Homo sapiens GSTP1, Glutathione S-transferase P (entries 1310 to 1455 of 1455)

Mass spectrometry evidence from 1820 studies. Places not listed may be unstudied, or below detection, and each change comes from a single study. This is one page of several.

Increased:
• apical-out suspension culture vs Matrigel culture, both in differentiation medium for 6 days, in human jejunal enteroids derived from adult stem cells: 1.8x (n=4)
• ATP6V1E1 knockdown vs non-targeting control, in lysosomes isolated by Lyso-IP from human K562 CRISPRi cells (total lysosomal extract): 1.8x (n=3)
• day 34 vs day 22 of differentiation, in kidney organoids differentiated from human induced pluripotent stem cells: 1.6x (n=3)
• severe alcohol-related hepatitis vs healthy liver, in RIPA-soluble protein fraction of human liver tissue: 3.7x (n=11)
• alcohol-related cirrhosis vs healthy liver, in RIPA-soluble protein fraction of human liver tissue: 2.9x (n=11)
• day 15 of differentiation vs day 0, wild type, in human LUHMES cells differentiated towards neurons in culture: 2.1x (n=3)
• palbociclib (7 days) vs DMSO, serum-free medium for the last 24 h, in human MDA-MB-231 breast cancer cells: 1.4x (n=3)
• CPYPP (10 µM, 24 h) vs untreated, in human MDA-MB-435 cells: 1.6x (n=2)
• 3D neurosphere culture vs 2D monolayer culture, in iPSC-derived neural stem cells from human donors: 1.6x (n=5)
• day 120 vs day 40 in hSYN1::dTomato+ neurons, in hSYN1::dTomato-positive cells FACS-sorted from telencephalic organoids grown from human H9 dual reporter stem cells: 1.4x (n=3)
• day 59 duct-like organoids vs day 13 pancreatic progenitors, in pancreatic cells differentiated in vitro from human embryonic stem cell line HUES8: 1.5x (n=3)
• day 18 vs day 0 of neuronal induction, 2D culture, in human ReNcell neural stem cells differentiated into neurons: 1.4x (n=2)
• differentiation for 10 days vs undifferentiated, wild type, in human SH-SY5Y neuroblastoma cells: 2.1x (n=3)
• synovial sarcoma vs undifferentiated pleomorphic sarcoma, in formalin-fixed paraffin-embedded soft tissue sarcoma tumours from patients: 2.2x (n=8)
• periprosthetic joint infection vs non-infectious arthroplasty failure, in sonicate fluid from arthroplasty components removed at revision surgery from people: 1.9x (n=24)
• postoperative leakage vs no leakage, day 3 after surgery, in postoperative abdominal drain fluid from patients after pancreatic surgery: 1.5x (n=14)
• semantic dementia vs non-demented controls, in laser-microdissected grey matter of temporal cortex from human post-mortem brain: 1.9x (n=22)
• early-onset Alzheimer's disease vs age-matched cognitively unimpaired younger controls, in post-mortem middle temporal lobe grey matter from human donors: 2.2x (n=11)
• TNF plus cycloheximide (4 h) vs before treatment, in culture supernatant of human THP-1 cells: 1.7x (n=4)
• reconditioning with whole blood vs decellularized, in tissue-engineered human veins: 4x (n=15)
• etoposide-resistant WERI-ETOR vs parental WERI-RB1, in human WERI-RB1 retinoblastoma cells: 2.4x (n=5)

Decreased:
• 22Rv1 prostate cancer cells vs benign RWPE-1 cells, both in MEM, in human 22Rv1 prostate cancer cells vs human RWPE-1 benign prostate epithelial cells: 65x (n=3)
• adrenocortical tumour vs normal adrenal tissue, in adrenal gland tissue from children: 2x (n=32)
• triple-negative breast tumor vs matched adjacent non-tumor tissue, in surgically resected breast tissue from patients with triple-negative breast cancer: 1.7x (n=9)
• BT-549 triple-negative breast cancer cells vs non-tumorigenic MCF-10A cells, in human BT-549 breast cancer cells vs human MCF-10A breast epithelial cells: 3.1x (n=9)
• ERRα shRNA knockdown vs control shRNA, in human Caki-1 clear cell renal carcinoma cells: 1.8x (n=3)
• cortical organoids (IDMA medium) vs undifferentiated iPSCs, in 10-week cortical organoids differentiated from human induced pluripotent stem cells vs human induced pluripotent stem cells (UCLiOO017-A-1 line): 5.3x (n=3)
• cortical organoids (BrainPhys medium) vs undifferentiated iPSCs, in 10-week cortical organoids differentiated from human induced pluripotent stem cells vs human induced pluripotent stem cells (UCLiOO017-A-1 line): 1.9x (n=3)
• HA-tagged Orf9b expression vs mock, in wild-type cells, in human HEK293 cells grown on galactose medium: 1.8x (n=4)
• ALKBH4 knockout vs parental, in human HEK293T cells: 6x (n=3)
• cPDS vs untreated, in human HEK293T cells: 1.6x (n=5)
• day 11 vs day 7 of culture, in human hematopoietic stem cells cultured ex vivo: 2.1x (n=4)
• serum-free substitute vs fetal bovine serum at seeding, 3 weeks culture, in 3D spheroids of primary human hepatocytes: quantified only in FBS week 3 (n=4)
• HCMV infection (72 h) vs mock, in wild-type cells, in human HFF-1 foreskin fibroblasts: 1.7x (n=4)
• HCMV infection (72 h) vs mock, in ZAP knockout cells, in human HFF-1 foreskin fibroblasts: 1.7x (n=4)
• MG132 (from 2 h after infection) vs no MG132, in vaccinia virus infection at 12 h, in human HFFF-TERT fibroblasts: 1.5x (n=3)
• fludarabine-resistant vs sensitive cells, both with DMSO, in human HG-3 chronic lymphocytic leukaemia cells, fludarabine-resistance model 3 (doubling exposure): 2.1x (n=4)
• Torin2 (24 h) vs DMSO, in human HMC3 microglial cells: 1.6x (n=3)
• MERS-CoV infection (24 h) vs mock, in human Huh7 hepatoma cells: 1.5x (n=3)
• Ngn2-induced neurons (18 days) vs hiPSCs, in human hiPSC-derived Ngn2-induced neurons vs human hiPSCs: 2.3x (n=2)
• day 15 vs day 9 of differentiation, in human iPSC-derived NGN2-induced glial-free excitatory neurons (igNeurons) differentiated from iPSCs: 1.5x (n=3)
• day 40 neurons vs undifferentiated iPSCs, in human iPSC-derived NGN2-induced glial-free excitatory neurons (igNeurons) differentiated from iPSCs: 1.9x (n=3)
• aneurysm tissue without thrombus vs control aorta, in infrarenal abdominal aorta tissue from human adults: 3.2x (n=5)
• JC polyomavirus infection (day 21) vs mock infection, in small extracellular vesicles from the supernatant of human iPSC-derived astrocytes: 1.7x (n=4)
• day 60 vs day 5 of maturation, cTnC D65A mutant, in human iPSC-derived cardiomyocytes: 2.9x (n=3)
• day 5 vs day 3 of doxycycline-induced NGN3 differentiation, in human NGN3-inducible iPSC-derived neurons (NGN3m line) differentiated in culture: 1.9x (n=3)
• day 7 of differentiation vs day 0 iPSCs, in human Ff-I01 iPSCs differentiated into hepatocyte-like cells in 2D culture: 1.9x (n=3)
• day 9 of differentiation vs day 0 iPSCs, in human Ff-I01 iPSCs differentiated into hepatocyte-like cells in 2D culture: 1.6x (n=3)
• day 11 of differentiation vs day 0 iPSCs, in human Ff-I01 iPSCs differentiated into hepatocyte-like cells in 2D culture: 1.5x (n=3)
• day 13 of differentiation vs day 0 iPSCs, in human Ff-I01 iPSCs differentiated into hepatocyte-like cells in 2D culture: 1.4x (n=3)
• day 17 of differentiation vs day 0 iPSCs, in human Ff-I01 iPSCs differentiated into hepatocyte-like cells in 2D culture: 1.9x (n=2)
• chronic BRAF-inhibitor resistant vs parental, both DMSO-treated, in human K029A melanoma cells: 2.6x (n=3)
• differentiation day 1 (24 h) vs proliferating myoblasts (day -1), in immortalized human KM155C25 skeletal muscle satellite cells: 1.3x (n=3)
• differentiation day 3 (72 h) vs proliferating myoblasts (day -1), in immortalized human KM155C25 skeletal muscle satellite cells: 2x (n=3)
• differentiation day 4 (96 h) vs proliferating myoblasts (day -1), in immortalized human KM155C25 skeletal muscle satellite cells: 2.1x (n=3)
• hepatocellular carcinoma tumor vs adjacent non-tumor tissue, in liver tissue from patients with hepatocellular carcinoma: 1.6x (n=124)
• hepatocellular carcinoma vs intrahepatic cholangiocarcinoma on normal liver, in fresh-frozen tumour tissue from patients with liver or bile duct cancers: 4x (n=6)
• LNCaP prostate cancer cells vs benign RWPE-1 cells, both in MEM, in human LNCaP prostate cancer cells vs human RWPE-1 benign prostate epithelial cells: 73x (n=3)
• MDA-MB-231 triple-negative breast cancer cells vs non-tumorigenic MCF-10A cells, in human MDA-MB-231 breast cancer cells vs human MCF-10A breast epithelial cells: 3.8x (n=9)
• radioresistant vs parental (radiosensitive), in human MDA-MB-231 triple-negative breast cancer cells: 1.7x (n=3)
• wild-type COX4I1 cDNA vs empty vector, in mitochondria isolated from COX4I1-knockout human MOLM-13 leukemia cells: 1.7x (n=3)
• PC3 prostate cancer cells vs benign RWPE-1 cells, both in MEM, in human PC3 prostate cancer cells vs human RWPE-1 benign prostate epithelial cells: 6.7x (n=3)
• 48 h after enzymatic dissociation vs undissociated monolayer, in human induced pluripotent stem cell-derived retinal pigment epithelium monolayers: 1.5x (n=3)
• FLCN knockout vs FLCN wild-type, in human RPTEC/TERT1 renal proximal tubular epithelial cells: 1.6x (n=3)
• retinoic acid in 3% FBS for 6 days vs undifferentiated, in human SH-SY5Y neuroblastoma cells: 1.5x (n=3)
• 2 days after wounding vs 1 day after wounding, in full-thickness skin biopsies from leg wounds of healthy older adults: 1.4x (n=14)
• abrocitinib 4 weeks vs before treatment, lesional skin, in skin tape strips from adults with moderate-to-severe atopic dermatitis, abrocitinib arm: 1.5x (n=11)
• 500 nM decitabine vs untreated, in human SKOV3-IP1 ovarian cancer cells: 1.6x (n=3)
• 4 days vs 0 min of differentiation, in human pluripotent stem cells differentiating into cerebral organoids: 1.3x (n=4)
• U266 EVs vs MM.1s EVs, in extracellular vesicles from human U266 multiple myeloma cells vs extracellular vesicles from human MM.1s multiple myeloma cells: 2.9x (n=3)

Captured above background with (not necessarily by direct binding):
• FLAG-AK2 pull-down vs empty vector pull-down, both SDA crosslinked in cells, in anti-FLAG pull-downs from human 293 cells transfected with FLAG-AK2 vs anti-FLAG pull-downs from human 293 cells transfected with empty vector: 2.6x (n=3)
• HA-SARS-CoV-2 ORF3 pull-down vs control pull-down, in anti-HA pull-downs from human A549 cells expressing HA-tagged viral proteins: 5.7x (n=4)
• NCAP-GFP-His pull-down vs GFP-His alone, both untreated, in anti-His pull-downs from human A549 lung carcinoma cells transfected with GFP-His-tagged constructs: quantified only in NCAP, untreated (n=3)
• GFP-RPB1 pull-down vs blocked beads, UV-irradiated wild-type cells, in GFP-Trap pull-downs from human cells expressing GFP-RPB1: 2.3x (n=4)
• IL-23alpha co-IP vs empty vector, both UV-irradiated, in co-immunoprecipitates from transfected human cells: 3.3x (n=3)
• EZH1 pull-down vs IgG control, quiescent cells, in anti-EZH1 pull-downs from human fibroblasts vs anti-IgG pull-downs from human fibroblasts: quantified only in Quiescent EZH1 (n=3)
• RBM42-APEX2 pull-down vs parental control without APEX2, untreated, in streptavidin pull-downs of biotinylated nuclear proteins from human HCT116 cells: quantified only in RBM42-APEX2 untreated (n=3)
• RBM42-APEX2 pull-down vs parental control without APEX2, both etoposide-treated, in streptavidin pull-downs of biotinylated nuclear proteins from human HCT116 cells: quantified only in RBM42-APEX2 etoposide (n=3)
• TMEM192-3xHA vs TMEM192-2xFLAG IP, in parental cells, in lysosome immunoprecipitations from human 293T cells expressing tagged TMEM192: 4x (n=4)
• IOX4-Sepharose beads vs control beads, both with DMSO, in pull-downs from human HT29 cell lysate: 29x (n=3)
• 3D spheroids (tumor-initiating cell enriched) vs 2D culture, in human L3.6sl pancreatic cancer cells: 1.5x (n=2)
• IFNAR1-TurboID vs Lyn11-GFP-TurboID, both with IFN-α2 for 20 min, in streptavidin pull-downs of biotinylated proteins from human MRC-5/hTERT lung fibroblasts expressing TurboID fusions: quantified only in IFNAR1 20 min (n=3)
• FLAG-CT45 pull-down vs FLAG alone, in anti-FLAG pull-downs from human OVCAR5 cells: quantified only in FLAG-CT45 (n=3)
• probe PP-2 vs parent compound without probe, in biotin-neutravidin enrichments of photo-crosslinked, clicked proteins from human SJSA-1 osteosarcoma cells: 2.1x (n=4)
• GFP-VPS4a pull-down vs GFP control pull-down, in anti-GFP pull-downs from human U2OS cells: 2.8x (n=3)

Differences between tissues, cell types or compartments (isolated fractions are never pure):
• embryonal carcinoma cells vs foreskin fibroblasts, in Homo sapiens: 2.3x higher (n=3)
• late vs early endosomes, infected without amphotericin B, in Homo sapiens A549 cells: 2.2x higher (n=3)
• adipocyte-fraction EVs vs stromal vascular fraction EVs, in Homo sapiens extracellular vesicles: 2.9x lower (n=11)
• anion exchange late peak vs protein extract, in guanidine-HCl extracts of thoracic aortic aneurysm tissue from patients: 1.8x lower (n=4)
• heparin cation exchange peak vs protein extract, in guanidine-HCl extracts of thoracic aortic aneurysm tissue from patients: 2.7x lower (n=4)
• EV-rich SEC fraction vs bulk protein SEC fraction, in Homo sapiens ascites: 13x higher (n=12)
• density fraction 4 (endo-lysosomal-enriched EVs) vs fraction 1 (plasma membrane-enriched EVs), in extracellular vesicles isolated by density gradient from postmortem brain tissue of individuals with Alzheimer's disease: 1.9x lower (n=8)
• density fraction 8 vs fraction 1, in extracellular vesicles isolated by density gradient from postmortem brain tissue of individuals with Alzheimer's disease: 2.3x lower (n=5)
• P1 subpopulation vs unfractionated bulk sEVs, in Homo sapiens cardiac progenitor cells extracellular vesicles: 1.5x higher (n=4)
• P1 vs P2 subpopulation, in small extracellular vesicles from human cardiac progenitor cell cultures, SEC-separated: 2.2x higher (n=4)
• nucleus vs cytosol, resting cells, in Homo sapiens CD4+ T cells: 5.8x lower (n=3)
• membrane/organelle fraction vs cytosol, resting cells, in Homo sapiens CD4+ T cells: 4.1x lower (n=3)
• nucleus vs cytoplasm in mock-infected cells, in Homo sapiens cultured cells: 6.5x lower (n=4)
• dermal interstitial fluid vs blood plasma, in Homo sapiens: 27x higher (n=5)
• supermeres vs extracellular vesicle pellet, 2D culture, in conditioned medium of human DiFi colorectal cancer cells: 3.4x higher (n=3)
• supermeres vs extracellular vesicle pellet, 3D culture, in conditioned medium of human DiFi colorectal cancer cells: 2.2x higher (n=3)
• heavy EVs vs small EVs, in conditioned medium of human DiFi colorectal cancer cells grown in a 3D hollow-fiber bioreactor: 6.3x lower (n=4)
• non-vesicular fraction vs small EVs, in conditioned medium of human DiFi colorectal cancer cells grown in a 3D hollow-fiber bioreactor: quantified only in Small EVs (n=4)
• embryonic stem cells vs foreskin fibroblasts, in Homo sapiens: 2.5x higher (n=3)
• fibroblasts vs embryonic stem cells, in Homo sapiens: 5.3x lower (n=3)
• foreskin fibroblasts vs HS980 embryonic stem cells, in Homo sapiens: 1.3x lower (n=3)
• nuclear vs cytoplasmic fraction, mock-infected, in Homo sapiens foreskin fibroblasts: 16x lower (n=3)
• HBMEC/ciB vs hCMEC/D3 plasma membrane, in Homo sapiens plasma membrane: 2.2x higher (n=3)
• immortalized HCMEC/D3 cells vs primary HBMVEC, in Homo sapiens: 1.7x lower (n=3)
• HCT116 vs HCT15 cells, both with BSA vehicle, in Homo sapiens: 1.6x lower (n=6)
• nuclear fraction vs cytoplasmic fraction, in Homo sapiens HEK293F cells: 13x lower (n=4)
• microsomes vs cell lysate, in human HEK293T cells expressing cleavable epitope-tagged REEP5: 1.4x lower (n=3)
• microsomes vs cell lysate, in human HEK293T cells expressing cleavable epitope-tagged SEC61b: 1.5x lower (n=3)
• hepatic stellate cells vs hepatocytes, in Homo sapiens: 49x higher (n=3)
• HepG2 cells vs PH5CH hepatocytes, in Homo sapiens: 210x lower (n=3)
• HLE cells vs PH5CH hepatocytes, in Homo sapiens: 1.7x lower (n=3)
• Huh-7 Lunet hepatoma cells vs HEK293 cells, in Homo sapiens: 3.7x higher (n=4)
• hiPS cells vs HEK293 cells, both carrying inducible KRAB-dCas9, in Homo sapiens: 2.3x higher (n=3)
• neurites vs somata, wild-type ZNF804A, in Homo sapiens iPSC-derived cortical neurons: 1.9x higher (n=5)
• KURAMOCHI vs CAOV3 cells, in Homo sapiens: 1.6x lower (n=6)
• liver sinusoidal endothelial cells vs hepatocytes, in Homo sapiens: 74x higher (n=3)
• low-density vs normal-density neutrophils, both from G-CSF-treated donors, in Homo sapiens: 2x lower (n=6)
• MCF-7 vs HEK293 cells, in Homo sapiens: 170x lower (n=3)
• MoVes vs small EVs, in extracellular vesicles from human MDA-MB-231 breast cancer cells: 1.7x higher (n=3)
• monocytes vs CD8+ T cells, in Homo sapiens: 4.1x higher (n=4)
• extracellular vesicle fraction vs soluble factor fraction, in serum-free conditioned medium of human MRC5 lung fibroblasts: 3.5x lower (n=5)
• nucleus vs whole cell input, in human neural stem cells: 3.1x lower (n=4)
• nucleus vs cytosol, in human neural stem cells: 3.8x lower (n=4)
• hSYN1::dTomato+ neurons vs SOX2::EGFP+ progenitors at day 40, in Homo sapiens: 1.5x lower (n=3)
• ductal organoids vs exocrine tissue, in Homo sapiens: 4.6x higher (n=2)
• islets vs exocrine tissue, non-pregnant, in Homo sapiens: 2.5x lower (n=6)
• PC3 vs 22RV1 cells, both vehicle controls in full medium, in Homo sapiens: 6.7x higher (n=2)
• large EVs vs small EVs, both from non-demented controls, in Homo sapiens prefrontal cortex: 5.9x higher (n=3, technical repeats)
• red blood cells vs dermal interstitial fluid, in Homo sapiens: 3.1x lower (n=5)
• RS4;11 B-ALL cells vs EBV B lymphoblastoid cells, in Homo sapiens cell surface: 3x higher (n=3)
• tumor cell compartment vs stroma compartment, primary tumor, in Homo sapiens: 3.1x lower (n=12)
• synovial fluid vs blood plasma, in Homo sapiens: 3.6x higher (n=9)
• U-937 cells vs Jurkat cells, in Homo sapiens: 3.6x higher (n=3, technical repeats)
• purified myelin vs white matter homogenate, in Homo sapiens white matter: 11x lower (n=2)

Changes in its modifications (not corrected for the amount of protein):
• S43 phosphorylation (P09211): 10% serum (10 min) vs untreated, in human cardiac myocytes (HCM) in culture: 5x lower (n=4)
• S43 phosphorylation (P09211): 10% serum (10 min) vs untreated, in human DLD-1 cells: 3.9x lower (n=4)
• S43 phosphorylation (P09211): 10% serum (10 min) vs untreated, in human ML-1 cells: 1.9x lower (n=4)
• S43 phosphorylation (P09211): 2 µM rosiglitazone vs solvent control, in differentiated human SGBS adipocytes at day 12: 39x higher (n=4)
• S43 phosphorylation (P09211): MRTX1257 (24 h) vs DMSO, in human SW837 colorectal cancer cells: 1.3x higher (n=4)
• Y50 tyrosine phosphorylation (P09211): CSK inhibitor (15 min) vs DMSO, in human TMD8 B-cell lymphoma cells: 1.5x lower (n=3)
• Y8 tyrosine phosphorylation (P09211): CSK inhibitor (15 min) vs DMSO, in human DOHH2 B-cell lymphoma cells: 1.6x lower (n=3)